Title: Ephrin type-B receptor (At5g11700) in Arabidopsis thaliana

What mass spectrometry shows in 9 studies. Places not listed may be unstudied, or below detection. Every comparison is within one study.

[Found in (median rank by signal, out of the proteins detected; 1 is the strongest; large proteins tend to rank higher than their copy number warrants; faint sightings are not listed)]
• root — no. 2700 of 7600 (3 studies, 2000 to 5000)
• seed — no. 3000 of 7800 (1 study)
• leaf epidermis — no. 2400 of 3700 (1 study)
• seedling — no. 4200 of 6800 (1 study)
• whole plant — no. 5700 of 10000 (1 study)

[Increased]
• Cvi-0 vs Col-0, imbibed seeds, monosomal fraction, in seeds of Arabidopsis thaliana accession Cvi-0 vs seeds of Arabidopsis thaliana accession Col-0: 2.2× (n=3)
• Cvi-0 vs Col-0, imbibed seeds, polysomal fraction, in seeds of Arabidopsis thaliana accession Cvi-0 vs seeds of Arabidopsis thaliana accession Col-0: 2× (n=3)
• carbon starvation vs control with carbon, in atg7 knockout, in Arabidopsis thaliana plants: 2.3× (n=4)

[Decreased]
• imbibed (48 h) vs after-ripened seeds, monosomal fraction, in seeds of Arabidopsis thaliana accession Cvi-0: 2.2× (n=3)